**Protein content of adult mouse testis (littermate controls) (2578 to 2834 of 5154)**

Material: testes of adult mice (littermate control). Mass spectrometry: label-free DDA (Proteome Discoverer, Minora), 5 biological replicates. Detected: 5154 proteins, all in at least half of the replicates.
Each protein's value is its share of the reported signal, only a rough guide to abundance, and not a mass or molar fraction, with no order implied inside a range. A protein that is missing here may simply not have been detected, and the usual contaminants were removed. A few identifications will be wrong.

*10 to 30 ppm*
(Lyso)-N-acylphosphatidylethanolamine lipase (Abhd4); BRISC complex subunit Abraxas 2 (Abraxas2); Acyl-CoA-binding domain-containing protein 6 (Acbd6); Acyl-coenzyme A thioesterase 1 (Acot1); Acyl-coenzyme A thioesterase 13 (Acot13); Actin-like protein 6B (Actl6b); 2-aminoethanethiol dioxygenase (Ado); S-adenosylhomocysteine hydrolase-like protein 1 (Ahcyl1); Anoctamin-10 (Ano10); Annexin A1 (Anxa1); Amyloid beta precursor like protein 2 (Aplp2); Apolipoprotein E (Apoe); Adenine phosphoribosyltransferase (Aprt); Aprataxin (Aptx).
Actin-related protein 2/3 complex subunit 3 (Arpc3); Adipocyte-related X-chromosome expressed sequence 2 (Arxes2); Arsenite methyltransferase (As3mt); Aspartyl/asparaginyl beta-hydroxylase (Asph); Arginyl-tRNA--protein transferase 1 (Ate1); V-type proton ATPase 116 kDa subunit a 1 (Atp6v0a1); V-type proton ATPase subunit E 2 (Atp6v1e2); V-type proton ATPase subunit G 1 (Atp6v1g1); Methylglutaconyl-CoA hydratase, mitochondrial (Auh); Lipid droplet-regulating VLDL assembly factor AUP1 (Aup1); BBSome complex member BBS1 (Bbs1); BBSome complex member BBS2 (Bbs2); 2-oxoisovalerate dehydrogenase subunit alpha, mitochondrial (Bckdha); Bridging integrator 2 (Bin2).
Complement C4-B (C4b); Calpain-2 catalytic subunit (Capn2); Probable cysteine--tRNA ligase, mitochondrial (Cars2); Cation channel sperm-associated auxiliary subunit epsilon (Catspere); Coiled-coil and C2 domain-containing protein 1B (Cc2d1b); Coiled-coil domain-containing protein 124 (Ccdc124); Coiled-coil domain-containing protein 25 (Ccdc25); Girdin (Ccdc88a); Cyclin-H (Ccnh); Cyclin-Y (Ccny); Parafibromin (Cdc73); Cilia- and flagella-associated protein 157 (Cfap157); Charged multivesicular body protein 1B1 (Chmp1b1); Charged multivesicular body protein 3 (Chmp3).
CDGSH iron-sulfur domain-containing protein 2 (Cisd2); Cap-specific mRNA (nucleoside-2'-O-)-methyltransferase 1 (Cmtr1); Calponin-2 (Cnn2); CCR4-NOT transcription complex subunit 10 (Cnot10); Catechol O-methyltransferase (Comt); cAMP-responsive element modulator (Crem); Cystatin-C (Cst3); C-terminal-binding protein 1 (Ctbp1); Cullin-9 (Cul9); Dephospho-CoA kinase domain-containing protein (Dcakd); Dynein axonemal assembly factor 9 (Dnaaf9); Dynein axonemal intermediate chain 1 (Dnai1); DnaJ homolog subfamily B member 4 (Dnajb4); Dynein axonemal light chain 1 (Dnal1).
Cytoplasmic dynein 2 intermediate chain 1 (Dync2i1); Ethylmalonyl-CoA decarboxylase (Echdc1); Eukaryotic translation elongation factor 1 epsilon-1 (Eef1e1); EF-hand calcium-binding domain-containing protein 5 (Efcab5); Elongation factor-like GTPase 1 (Efl1); Eukaryotic translation initiation factor 1 (Eif1); Translation initiation factor eIF2B subunit alpha (Eif2b1); Translation initiation factor eIF2B subunit beta (Eif2b2); Elongator complex protein 3 (Elp3); Endoplasmic reticulum metallopeptidase 1 (Ermp1); Exocyst complex component 6B (Exoc6b); Exosome complex component RRP45 (Exosc9); Ezrin (Ezr); Protein FAM107B (Fam107b).
Constitutive coactivator of PPAR-gamma-like protein 1 (FAM120A); Protein FAM170B (Fam170b); Protein FAM91A1 (Fam91a1); Protein FAM98A (Fam98a); F-box/WD repeat-containing protein 5 (Fbxw5); Ferritin light chain 2 (Ftl2); Cyclin-G-associated kinase (Gak); Transcriptional repressor p66 alpha (Gatad2a); ADP-ribosylation factor-binding protein GGA1 (Gga1); GRB10-interacting GYF protein 2 (Gigyf2); GLIPR1-like protein 2 (Glipr1l2); N-acetylglucosamine-6-sulfatase (Gns); Golgi phosphoprotein 3 (Golph3); Golgi-associated PDZ and coiled-coil motif-containing protein (Gopc).
GPI-anchor transamidase component GPAA1 (Gpaa1); Glutathione peroxidase 3 (Gpx3); Glutathione synthetase (Gss); General transcription factor IIF subunit 1 (Gtf2f1); General transcription factor IIF subunit 2 (Gtf2f2); GTP-binding protein 1 (Gtpbp1); Guanylate kinase (Guk1); GDH/6PGL endoplasmic bifunctional protein (H6pd); Intracellular hyaluronan-binding protein 4 (Habp4); HORMA domain-containing protein 1 (Hormad1); Inactive hydroxysteroid dehydrogenase-like protein 1 (Hsdl1); Serine protease HTRA2, mitochondrial (Htra2); Islet cell autoantigen 1-like protein (Ica1l); Intraflagellar transport protein 25 homolog (Ift25).
Intraflagellar transport protein 52 homolog (Ift52); Insulin-like growth factor 2 mRNA-binding protein 3 (Igf2bp3); Inositol polyphosphate 1-phosphatase (Inpp1); Integrator complex subunit 7 (Ints7); IQ calmodulin-binding motif-containing protein 1 (Iqcb1); Jupiter microtubule associated homolog 1 (Jpt1); Histone acetyltransferase KAT7 (Kat7); Lysine-specific histone demethylase 1A (Kdm1a); Kinesin-like protein KIF23 (Kif23); Kinetochore-associated protein 1 (Kntc1); Lipase maturation factor 2 (Lmf2); Leucine-rich repeat and WD repeat-containing protein 1 (LRWD1); Protein LZIC (Lzic); Mitotic spindle assembly checkpoint protein MAD2A (Mad2l1).
Lysosomal alpha-mannosidase (Man2b1); Mitogen-activated protein kinase 9 (Mapk9); Mini-chromosome maintenance complex-binding protein (Mcmbp); Putative malate dehydrogenase 1B (Mdh1b); Macrophage migration inhibitory factor (Mif); Mannosyl-oligosaccharide glucosidase (Mogs); M-phase phosphoprotein 8 (Mphosph8); Ribosome-recycling factor, mitochondrial (Mrrf); MSTRG.13031.1_1-Fdft1_cds; NAD kinase 2, mitochondrial (Nadk2); NADH dehydrogenase [ubiquinone] 1 alpha subcomplex subunit 6 (Ndufa6); Adaptin ear-binding coat-associated protein 2 (Necap2); Serine/threonine-protein kinase Nek1 (Nek1); Serine/threonine-protein kinase Nek4 (Nek4).
NFATC2-interacting protein (Nfatc2ip); 60S ribosomal export protein NMD3 (Nmd3); Nuclear receptor-binding protein (Nrbp1); 5'(3')-deoxyribonucleotidase, cytosolic type (Nt5c); Bis(5'-nucleosyl)-tetraphosphatase [asymmetrical] (Nudt2); Nuclear pore complex protein Nup160 (Nup160); Nucleoporin NUP188 (Nup188); Nuclear valosin-containing protein-like (Nvl); Oxysterol-binding protein-related protein 1 (Osbpl1a); Proton-activated chloride channel (Pacc1); Serine/threonine-protein kinase PAK 3 (Pak3); Protein PALS2 (Pals2); Mitochondrial import inner membrane translocase subunit TIM16 (Pam16); Poly(ADP-ribose) glycohydrolase (Parg).
Protein PBDC1 (Pbdc1); Programmed cell death protein 2-like (Pdcd2l); Programmed cell death protein 6 (Pdcd6); High affinity cAMP-specific and IBMX-insensitive 3',5'-cyclic phosphodiesterase 8A (Pde8a); Sister chromatid cohesion protein PDS5 homolog B (Pds5b); Peroxisomal biogenesis factor 3 (Pex3); Prefoldin subunit 2 (Pfdn2); Profilin-3 (Pfn3); GPI-anchor transamidase (Pigk); GPI-anchor transamidase component PIGU (Pigu); Phosphatidylserine decarboxylase proenzyme, mitochondrial (Pisd); Putative phospholipase B-like 2 (Plbd2); Polyribonucleotide nucleotidyltransferase 1, mitochondrial (Pnpt1); Peptidyl-prolyl cis-trans isomerase G (Ppig).
Peptidyl-prolyl cis-trans isomerase-like 4 (Ppil4); Protein phosphatase 1A (Ppm1a); E3 ubiquitin-protein ligase PPP1R11 (Ppp1r11); Nuclear inhibitor of protein phosphatase 1 (Ppp1r8); Serine/threonine-protein phosphatase 2A 56 kDa regulatory subunit epsilon isoform (Ppp2r5e); Protein phosphatase 3 catalytic subunit alpha (Ppp3ca); Calcineurin subunit B type 2 (Ppp3r2); Serine/threonine-protein phosphatase 4 regulatory subunit 3A (Ppp4r3a); Pre-mRNA-splicing factor 38A (Prpf38a); Serine protease 52 (Prss52); Phosphoserine phosphatase (Psph); Parathymosin (Ptms); Protein tyrosine phosphatase type IVA 1 (Ptp4a1); Phosphatidylglycerophosphatase and protein-tyrosine phosphatase 1 (Ptpmt1).
Transcriptional regulator protein Pur-beta (Purb); Pyrroline-5-carboxylate reductase 1, mitochondrial (Pycr1); Sulfhydryl oxidase 1 (Qsox1); Ras-related protein Rab-5A (Rab5a); Ras-related protein Rab-5B (Rab5b); DNA repair protein RAD50 (Rad50); Ral GTPase-activating protein subunit beta (Ralgapb); Ras-related protein Rap-2b (Rap2b); Probable arginine--tRNA ligase, mitochondrial (Rars2); E3 ubiquitin-protein ligase RBBP6 (Rbbp6); Histone-binding protein RBBP7 (Rbbp7); RNA-binding protein 12 (Rbm12); Retinol dehydrogenase 14 (Rdh14); RAB11-binding protein RELCH (Relch).
Rho-related GTP-binding protein RhoG (Rhog); Rho-associated protein kinase 2 (Rock2); Large ribosomal subunit protein uL16 (Rpl10); Regulation of nuclear pre-mRNA domain-containing protein 1B (Rprd1b); Ras suppressor protein 1 (Rsu1); Histone deacetylase complex subunit SAP18 (Sap18); Sarcosine dehydrogenase, mitochondrial (Sardh); SCY1-like protein 2 (Scyl2); Serine dehydratase-like (Sdsl); Protein transport protein Sec24A (Sec24a); Thioredoxin reductase-like selenoprotein T (Selenot); Serine protease inhibitor A3A (Serpina3a); Alpha-2-antiplasmin (Serpinf2); Plasma protease C1 inhibitor (Serping1).
Splicing factor 3B subunit 4 (Sf3b4); SLAIN motif-containing protein 2 (Slain2); Mitochondrial glutamate carrier 2 (Slc25a18); SWI/SNF complex subunit SMARCC1 (Smarcc1); Structural maintenance of chromosomes protein 2 (Smc2); Nonsense-mediated mRNA decay factor SMG9 (Smg9); Survival of motor neuron-related-splicing factor 30 (Smndc1); Vinexin (Sorbs3); Sperm acrosome-associated protein 5 (Spaca5); Protein SPATA31F3 (Spata31f3); Speriolin-like protein (Spatc1l); Mitochondrial inner membrane m-AAA protease component paraplegin (Spg7); Spindle and centriole-associated protein 1 (Spice1); Signal peptide peptidase-like 2C (Sppl2c).
SPRY domain-containing protein 4 (Spryd4); SLIT-ROBO Rho GTPase-activating protein 2 (Srgap2); Sorcin (Sri); Signal recognition particle 14 kDa protein (Srp14); Serine/arginine-rich splicing factor 4 (Srsf4); RNA polymerase II subunit A C-terminal domain phosphatase SSU72 (Ssu72); Signal transducer and activator of transcription 1 (Stat1); Signal transducer and activator of transcription 3 (Stat3); Striatin (Strn); Striatin-3 (Strn3); Syntaxin-7 (Stx7); ATP-dependent RNA helicase SUPV3L1, mitochondrial (Supv3l1); Synergin gamma (Synrg); Serine/threonine-protein kinase TAO1 (Taok1).
Threonine--tRNA ligase 2, cytoplasmic (Tars3); TATA box-binding protein-like 1 (Tbpl1); Transcription elongation factor A protein 2 (Tcea2); Treacle protein (Tcof1); Tudor domain-containing protein 3 (Tdrd3); Testis development-related protein (Tdrp); Tight junction protein 2 (Tjp2); Transketolase-like protein 1 (Tktl1); Transmembrane protein 114 (Tmem114); Tropomodulin-3 (Tmod3); Thioredoxin-related transmembrane protein 2 (Tmx2); Trafficking protein particle complex subunit 11 (Trappc11); Trafficking protein particle complex subunit 12 (Trappc12); Trafficking protein particle complex subunit 3 (Trappc3).
Trafficking protein particle complex subunit 4 (Trappc4); Terminal uridylyltransferase 4 (Tut4); Ubiquitin-conjugating enzyme E2 S (Ube2s); Ubiquitin-like protein 5 (Ubl5); Ubiquitin-fold modifier-conjugating enzyme 1 (Ufc1); Nucleolar pre-ribosomal-associated protein 1 (Urb1); Vacuolar protein sorting-associated protein 16 homolog (Vps16); Vacuolar protein sorting-associated protein 18 homolog (Vps18); Vacuolar protein sorting-associated protein 4A (Vps4a); Actin-binding protein WASF2 (Wasf2); WD repeat-containing protein 13 (Wdr13); WD repeat-containing protein 7 (Wdr7); Protein WWC2 (Wwc2); Xaa-Pro aminopeptidase 3 (Xpnpep3).
Exportin-6 (Xpo6); Protein YIF1B (Yif1b); YLP motif-containing protein 1 (Ylpm1); CAAX prenyl protease 1 homolog (Zmpste24); Zinc finger protein 385A (Znf385a).